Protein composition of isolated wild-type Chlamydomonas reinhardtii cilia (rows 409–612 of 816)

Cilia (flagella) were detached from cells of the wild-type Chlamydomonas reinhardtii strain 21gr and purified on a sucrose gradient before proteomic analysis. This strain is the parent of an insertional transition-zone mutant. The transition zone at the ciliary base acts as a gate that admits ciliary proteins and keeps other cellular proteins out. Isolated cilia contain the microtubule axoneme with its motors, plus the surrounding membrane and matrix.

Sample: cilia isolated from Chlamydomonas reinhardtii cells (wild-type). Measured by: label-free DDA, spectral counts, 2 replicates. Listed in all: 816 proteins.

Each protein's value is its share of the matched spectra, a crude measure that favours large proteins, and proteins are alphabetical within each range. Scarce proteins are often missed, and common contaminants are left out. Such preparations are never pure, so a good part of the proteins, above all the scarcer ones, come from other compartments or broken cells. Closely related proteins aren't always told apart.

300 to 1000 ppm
* ABT, ADP,ATP carrier protein [P27080]
* ACR2.2, Arsenate reductase [A8IUB5]
* ARL3, ADP-ribosylation factor-like protein 3 [A8ISN6]
* beta-CA1, Carbonic anhydrase [Q39589]
* CFAP58, Cilia- and flagella-associated protein 58 [A8HUA1]
* CHLRE_01g002550v5, Protein kinase domain-containing protein [A0A2K3E4T2]
* CHLRE_01g009800v5, Uncharacterized protein [A8JCZ9]
* CHLRE_01g021500v5, Choline transporter-like protein [A0A2K3E635]
* CHLRE_01g025600v5, Uncharacterized protein [A0A2K3E6D0]
* CHLRE_01g026600v5, Uncharacterized protein [A8HQ77]
* CHLRE_01g029350v5, Uncharacterized protein [A0A2K3E6N2]
* CHLRE_01g029800v5, Uncharacterized protein [A0A2K3E6P4]
* CHLRE_01g040850v5, EF-hand domain-containing protein [A0A2K3E7D7]
* CHLRE_01g061442v5, Elongin-C [A8JCS9]
* CHLRE_01g069837v5, Cyclic nucleotide-binding domain-containing protein [A0A2K3E8I9]
* CHLRE_02g084150v5, Uncharacterized protein [A0A2K3E0P6]
* CHLRE_02g093850v5, Cyclic nucleotide-binding domain-containing protein [A0A2K3E1G8]
* CHLRE_02g094450v5, Pherophorin domain-containing protein [A0A2K3E1H8]
* CHLRE_02g097227v5, Uncharacterized protein [A0A2K3E239]
* CHLRE_02g097800v5, ABC transporter, multidrug resistance associated protein [A0A2K3E226]
* CHLRE_02g103800v5, TIR domain-containing protein [A0A2K3E2G5]
* CHLRE_02g118850v5, Uncharacterized protein [A8JGS4]
* CHLRE_02g147100v5, Uncharacterized protein [A8J0Z0]
* CHLRE_03g143827v5, Uncharacterized protein [A0A2K3DV21]
* CHLRE_03g160050v5, CCDC113/CCDC96 coiled-coil domain-containing protein [A0A2K3DWC0]
* CHLRE_03g168150v5, Protein kinase domain-containing protein [A0A2K3DWW9]
* CHLRE_03g169750v5, Uncharacterized protein [A8IEU5]
* CHLRE_03g171800v5, Uncharacterized protein [A8IEJ6]
* CHLRE_03g180600v5, 5'-nucleotidase [A0A2K3DXR8]
* CHLRE_03g202001v5, Uncharacterized protein [A0A2K3DZM3]
* CHLRE_03g204150v5, Intraflagellar transport protein 80 [A5Z0S9]
* CHLRE_04g214500v5, Isocitrate dehydrogenase [A0A2K3DTT8]
* CHLRE_04g219250v5, Osm-6-like protein [Q946G4]
* CHLRE_04g219450v5, Rieske domain-containing protein [A0A2K3DU59]
* CHLRE_04g228550v5, Uncharacterized protein [A0A2K3DUU5]
* CHLRE_05g239200v5, Uncharacterized protein [A8J870]
* CHLRE_05g239500v5, Uncharacterized protein [A0A2K3DT34]
* CHLRE_06g275250v5, Uncharacterized protein [A0A2K3DNL9]
* CHLRE_06g275950v5, Uncharacterized protein [A0A2K3DNN1]
* CHLRE_06g278185v5, UDP-glucose 6-dehydrogenase [A8J914]
* CHLRE_06g278186v5, TIR domain-containing protein [A0A2K3DP27]
* CHLRE_06g278300v5, ALA-interacting subunit [A0A2K3DPF9]
* CHLRE_06g298500v5, Uncharacterized protein [A0A2K3DQR9]
* CHLRE_06g298650v5, RNA helicase [A0A2K3DQS2]
* CHLRE_06g309900v5, Tyrosine-protein kinase ephrin type A/B receptor-like domain-containing protein [A0A2K3DRK8]
* CHLRE_06g309951v5, C-type lectin domain-containing protein [A0A2K3DRP3]
* CHLRE_07g314800v5, EF-hand domain-containing protein [A0A2K3DIL5]
* CHLRE_07g322550v5, FAM194 C-terminal domain-containing protein [A0A2K3DJ50]
* CHLRE_07g337582v5, Magnesium transporter MgtE intracellular domain-containing protein [A0A2K3DKC8]
* CHLRE_07g345150v5, Alpha-tubulin N-acetyltransferase [A0A2K3DKX5]
* CHLRE_07g354850v5, Uncharacterized protein [A0A2K3DLM1]
* CHLRE_08g358564v5, Heterokaryon incompatibility domain-containing protein [A0A2K3DGA6]
* CHLRE_08g358616v5, PPM-type phosphatase domain-containing protein [A0A2K3DGC8]
* CHLRE_08g367950v5, Cyclic nucleotide-binding domain-containing protein [A0A2K3DH11]
* CHLRE_08g369250v5, Uncharacterized protein [A0A2K3DH26]
* CHLRE_08g383101v5, Fibronectin type-III domain-containing protein [A0A2K3DI75]
* CHLRE_09g393700v5, Peptidase M11 gametolysin domain-containing protein [A8IZV1]
* CHLRE_09g399215v5, EF-hand domain-containing protein [A0A2K3DEV8]
* CHLRE_09g400850v5, Uncharacterized protein [A0A2K3DCU6]
* CHLRE_09g409350v5, Uncharacterized protein [A0A2K3DFI2]
* CHLRE_10g421950v5, WW domain-containing protein [A0A2K3D995]
* CHLRE_10g423600v5, Uncharacterized protein [A0A2K3D9D5]
* CHLRE_10g429750v5, PAS domain-containing protein [A0A2K3D9S2]
* CHLRE_10g440950v5, IQCH-like ATP-grasp domain-containing protein [A0A2K3DAH7]
* CHLRE_10g451752v5, Pherophorin domain-containing protein [A0A2K3DB82]
* CHLRE_10g461050v5, H(+)-transporting two-sector ATPase [A8I164]
* CHLRE_11g468900v5, Uncharacterized protein [A0A2K3D867]
* CHLRE_11g475150v5, Uncharacterized protein [A8JFQ9]
* CHLRE_11g477300v5, Phosphatase PP2A regulatory subunit A/Splicing factor 3B subunit 1-like HEAT repeat domain-containing protein [A0A2K3D8G0]
* CHLRE_11g479550v5, Uncharacterized protein [A0A2K3D8K9]
* CHLRE_12g486208v5, Uncharacterized protein [A0A2K3D2E8]
* CHLRE_12g492650v5, FAS1 domain-containing protein [A0A2K3D1W6]
* CHLRE_12g495550v5, Uncharacterized protein [A8JDM3]
* CHLRE_12g497000v5, Uncharacterized protein [A0A2K3D3I5]
* CHLRE_12g497200v5, Uncharacterized protein [A8JGM3]
* CHLRE_12g497450v5, Flagellar associated protein [A0A2K3D3H6]
* CHLRE_12g508100v5, Uncharacterized protein [A8IK96]
* CHLRE_12g509100v5, Uncharacterized protein [A8IKF1]
* CHLRE_12g527750v5, Mr19,000 outer arm dynein light chain [O04355]
* CHLRE_12g538950v5, DC-UbP/UBTD2 N-terminal domain-containing protein [A0A2K3D5C8]
* CHLRE_12g542700v5, Uncharacterized protein [A0A2K3D6S4]
* CHLRE_12g543350v5, S-(hydroxymethyl)glutathione dehydrogenase [A0A2K3D6Q9]
* CHLRE_13g564500v5, Uncharacterized protein [A0A2K3CZ84]
* CHLRE_13g566000v5, Formate--tetrahydrofolate ligase [A0A2K3CZE0]
* CHLRE_13g567500v5, Uncharacterized protein [A0A2K3CZI3]
* CHLRE_13g571700v5, Calcium-dependent protein kinase [A8HSJ3]
* CHLRE_14g609202v5, EF-hand domain-containing protein [A0A2K3CX80]
* CHLRE_14g617250v5, Uncharacterized protein [A8HNU2]
* CHLRE_14g618300v5, Uncharacterized protein [A0A2K3CXT5]
* CHLRE_14g625500v5, Uncharacterized protein [A0A2K3CYA2]
* CHLRE_14g626900v5, Phosphomannomutase [A0A2K3CYC9]
* CHLRE_14g627650v5, Translin-associated factor X-interacting protein 1 N-terminal domain-containing protein [A0A2K3CYI2]
* CHLRE_14g629200v5, Trichohyalin-plectin-homology domain-containing protein [A8IUX7]
* CHLRE_14g631900v5, EndoU domain-containing protein [A8IUR4]
* CHLRE_15g639100v5, Uncharacterized protein [A0A2K3CWR1]
* CHLRE_16g678350v5, EF-hand domain-containing protein [A0A2K3CV82]
* CHLRE_16g678808v5, Uncharacterized protein [A0A2K3CU23]
* CHLRE_16g680250v5, Uncharacterized protein [A0A2K3CV38]
* CHLRE_16g688650v5, Uncharacterized protein [A0A2K3CU52]
* CHLRE_16g693600v5, Hydroxyproline-rich cell wall protein [A0A2K3CSD7]
* CHLRE_17g702900v5, GPR1/FUN34/yaaH family protein [A0A2K3CP17]
* CHLRE_17g719000v5, RNA helicase [A8JIJ1]
* CHLRE_17g723200v5, Uncharacterized protein [A0A2K3CQF5]
* CHLRE_17g724400v5, Uncharacterized protein [A8J6L0]
* CHLRE_17g731500v5, Right handed beta helix domain-containing protein [A0A2K3CR08]
* CHLRE_17g735750v5, EF-hand domain-containing protein [A0A2K3CRD3]
* CHLRE_17g738050v5, Uncharacterized protein [A0A2K3CRJ7]
* FAP120, Axonemal inner arm dynein I1/f subunit [A8I2N3]
* FAP141, Flagellar associated protein [A0ABF7PHH0]
* FAP213, Flagellar associated protein [A0ABF7PHG4]
* GLN1, Glutamine synthetase cytosolic isozyme [Q42688]
* IFT20, Intraflagellar transport particle protein IFT20 [Q8LLV9]
* IFT57, Intraflagellar transport protein 57 [Q2XQY7]
* IFT81, Intraflagellar transport protein 81 [Q68RJ5]
* LAO1, L-amino acid oxidase catalytic subunit M[alpha] [O04923]
* LhcII-1.3, Chlorophyll a-b binding protein, chloroplastic [Q93WL4]
* P05434, Caltractin
* p38, Subunit of axonemal inner dynein [A4PET3]
* psaB, Photosystem I P700 chlorophyll a apoprotein A2 [P09144]
* psbA, Photosystem II protein D1 [P07753]
* psbB, Photosystem II CP47 reaction center protein [P37255]
* psbC, Photosystem II CP43 reaction center protein [P10898]
* psbD, Photosystem II D2 protein [P06007]
* PSBO, Oxygen-evolving enhancer protein 1, chloroplastic [P12853]
* PSBP, Oxygen-evolving enhancer protein 2, chloroplastic [P11471]
* RBCS1, Ribulose bisphosphate carboxylase small subunit, chloroplastic 1 [P00873]
* SODA, Superoxide dismutase [Mn], mitochondrial [Q42684]
* TCTEX2B, Inner arm dynein light chain [Q6IET4]
* YPTC1, GTP-binding protein YPTC1 [Q39571]
* YPTC6, Ras-related protein YPTC6 [Q39572]

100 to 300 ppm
* ARL13, ADP-ribosylation factor-like protein 13B [A8INQ0]
* atpB, ATP synthase subunit beta, chloroplastic [P06541]
* Cah6, Carbonic anhydrase [Q6S7R9]
* CHLRE_01g009500v5, Uncharacterized protein [A0A2K3E5B6]
* CHLRE_01g040400v5, Uncharacterized protein [A8HMI0]
* CHLRE_01g043800v5, Uncharacterized protein [A0A2K3E7K8]
* CHLRE_01g052150v5, Uncharacterized protein [A0A2K3E846]
* CHLRE_01g055428v5, EF-hand domain-containing protein [A0A2K3E8C8]
* CHLRE_02g103700v5, Uncharacterized protein [A0A2K3E2H5]
* CHLRE_02g110350v5, C2 domain-containing protein [A0A2K3E2Y6]
* CHLRE_02g147750v5, Uncharacterized protein [A0A2K3E3S5]
* CHLRE_03g144607v5, EF-hand domain-containing protein [A0A2K3DV58]
* CHLRE_03g152250v5, Uncharacterized protein [A0A2K3DVS0]
* CHLRE_03g159000v5, Uncharacterized protein [A0A2K3DW89]
* CHLRE_03g198200v5, 1,3-beta-glucan synthase [A0A2K3DYT3]
* CHLRE_03g201200v5, Uncharacterized protein [A0A2K3DZF1]
* CHLRE_04g212550v5, Uncharacterized protein [A0A2K3DTY8]
* CHLRE_04g229700v5, UTP--glucose-1-phosphate uridylyltransferase [A8ITF3]
* CHLRE_05g241900v5, Uncharacterized protein [A0A2K3DSJ4]
* CHLRE_05g245700v5, Heterokaryon incompatibility domain-containing protein [A0A2K3DS63]
* CHLRE_06g250500v5, ATP-dependent (S)-NAD(P)H-hydrate dehydratase [A0A2K3DLX4]
* CHLRE_06g260950v5, Uncharacterized protein [A0A2K3DMQ6]
* CHLRE_06g263250v5, Uncharacterized protein [A0A2K3DMT2]
* CHLRE_06g268650v5, Flagellar associated protein [A0A2K3DN67]
* CHLRE_06g272350v5, Uncharacterized protein [A0A2K3DNE6]
* CHLRE_06g279100v5, Protein dpy-30 homolog [A8J1X7]
* CHLRE_06g289600v5, Uncharacterized protein [A0A2K3DQB5]
* CHLRE_06g293900v5, UBX domain-containing protein [A0A2K3DQG3]
* CHLRE_06g298350v5, Uncharacterized protein [A8IP37]
* CHLRE_07g316000v5, Uncharacterized protein [A8I6D1]
* CHLRE_07g354650v5, Cyclic nucleotide-binding domain-containing protein [A0A2K3DLJ1]
* CHLRE_08g384900v5, Protein kinase domain-containing protein [A0A2K3DIA9]
* CHLRE_09g407250v5, Uncharacterized protein [A8J7T3]
* CHLRE_10g438500v5, Uncharacterized protein [A8IIT0]
* CHLRE_10g452950v5, TRP-like ion channel [Q0Z852]
* CHLRE_10g456100v5, NAD(P)H dehydrogenase (quinone) [Q19VH5]
* CHLRE_11g467576v5, SAP domain-containing protein [A0A2K3D7C1]
* CHLRE_11g467611v5, Uncharacterized protein [A0A2K3D7F6]
* CHLRE_11g467739v5, TRAF3-interacting protein 1 [A8JBY2]
* CHLRE_12g486700v5, Uncharacterized protein [A0A2K3D2E6]
* CHLRE_12g505250v5, EF-hand domain-containing protein [A8IJV3]
* CHLRE_12g509350v5, EF-hand domain-containing protein [A0A2K3D2Q7]
* CHLRE_12g509800v5, Uncharacterized protein [A8IKJ2]
* CHLRE_12g511300v5, Uncharacterized protein [A0A2K3D2J5]
* CHLRE_12g511350v5, Uncharacterized protein [A0A2K3D2K7]
* CHLRE_12g529150v5, protein-serine/threonine phosphatase [A0A2K3D4N8]
* CHLRE_12g536050v5, Phospholipid-transporting ATPase [A0A2K3D566]
* CHLRE_12g540050v5, Cyclic nucleotide-binding domain-containing protein [A0A2K3D6Y9]
* CHLRE_12g546400v5, Dynein light chain roadblock [A8IY95]
* CHLRE_13g562100v5, Uncharacterized protein [A0A2K3CZ02]
* CHLRE_13g603850v5, Uncharacterized protein [A0A2K3D1B5]
* CHLRE_14g613600v5, Uncharacterized protein [A0A2K3CXG4]
* CHLRE_14g620600v5, Pherophorin domain-containing protein [A0A2K3CXY7]
* CHLRE_16g650750v5, EF-hand domain-containing protein [A0A2K3CSU1]
* CHLRE_16g658900v5, Uncharacterized protein [A0A2K3CTE7]
* CHLRE_16g674550v5, Cyclic nucleotide-binding domain-containing protein [A0A2K3CVH6]
* CHLRE_16g679700v5, Uncharacterized protein [A0A2K3CV68]
* CHLRE_17g700750v5, GPR1/FUN34/yaaH family protein [A8IQG4]
* CHLRE_17g706600v5, Uncharacterized protein [A0A2K3CPA4]
* CHLRE_17g712900v5, Uncharacterized protein [A8JDF0]
* CHLRE_17g714400v5, Uncharacterized protein [A0A2K3CPV3]
* CHLRE_17g717850v5, Pherophorin domain-containing protein [A0A2K3CQ34]
* CHLRE_17g721250v5, Uncharacterized protein [A0A2K3CQB1]
* CHLRE_17g725550v5, glucose-6-phosphate dehydrogenase (NADP(+)) [A0A2K3CQK6]
* CHLRE_35g759247v5, C-type lectin domain-containing protein [A0A2K3CMW7]
* DRC6, Dynein regulatory complex subunit 6 [A8JHD7]
* FLA10, Kinesin-like protein FLA10 [P46869]
* GAPA, Glyceraldehyde-3-phosphate dehydrogenase A, chloroplastic [P50362]
* IFT27, Intraflagellar transport protein 27 [A8HN58]
* IFT43, Intraflagellar transport protein 43 [A8HYP5]
* KAP, Kinesin associated protein [Q5G8B9]
* lhcb5, Chlorophyll a-b binding protein, chloroplastic [Q9FEK6]
* ODA14, Outer dynein arm-docking complex protein DC3 [Q7Y0H2]
* psaA, Photosystem I P700 chlorophyll a apoprotein A1 [P12154]